KAR2 Endoplasmic reticulum chaperone BiP, Candida albicans

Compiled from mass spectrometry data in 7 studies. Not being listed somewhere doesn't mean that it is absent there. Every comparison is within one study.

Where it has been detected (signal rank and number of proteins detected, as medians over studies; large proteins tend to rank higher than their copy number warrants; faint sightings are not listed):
bone marrow-derived macrophages (Mus musculus with Candida albicans)	rank 100 of 9300 (1 study)
cultured cells	rank 83 of 3400 (4 studies, 14 to 130)

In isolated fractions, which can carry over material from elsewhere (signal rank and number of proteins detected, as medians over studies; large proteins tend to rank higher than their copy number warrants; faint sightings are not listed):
cultured cells, mitochondria	rank 41 of 2000 (1 study)
biofilm, extracellular vesicles	rank 25 of 400 (1 study)

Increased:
YNB-NAG vs YNB minimal medium, in Candida albicans SC5314 cells: 1.7-fold (n=4)
Lee medium vs YNB minimal medium, in Candida albicans SC5314 cells: 2.3-fold (n=4)